Title: Caenorhabditis elegans cogc-6 (Conserved oligomeric Golgi complex subunit 6) [Q21270]

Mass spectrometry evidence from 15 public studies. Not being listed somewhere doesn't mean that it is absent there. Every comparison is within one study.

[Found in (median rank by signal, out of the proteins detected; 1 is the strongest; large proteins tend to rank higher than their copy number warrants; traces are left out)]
- whole body: #2100 of 5200 (4 studies, 650 to 3500)
- whole organism: #2200 of 4900 (2 studies, 2000 to 2300)
- young adult: #2300 of 5200 (2 studies, 2000 to 2500)
- L4 larva: #2700 of 6000 (1 study)
- whole animal: #2700 of 5000 (3 studies, 1600 to 2700)
- larva: #2300 of 3300 (1 study)

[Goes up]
- L3 larvae (exiting dauer) vs dauer larvae, in whole daf-2(e1370) mutant Caenorhabditis elegans larvae: 6.7-fold (n=3)

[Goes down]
- day 6 vs day 0, wild type, in insoluble protein aggregates from Caenorhabditis elegans: 2.1-fold (n=3)
- added Sip1 vs no added chaperone, in insoluble fraction of lysate from non-synchronized hsp-17 deletion Caenorhabditis elegans heated at 37 °C: 2.1-fold (n=4)
- day 5 vs day 1 of adulthood, wild type, in whole adult C. elegans worms: 3.5-fold (n=4)

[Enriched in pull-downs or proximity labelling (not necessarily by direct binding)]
- Sip1 pull-down vs pre-immune serum control, at 20 °C, in antiserum co-immunoprecipitations from lysate of mixed-stage Caenorhabditis elegans worms: 2.5-fold (n=3)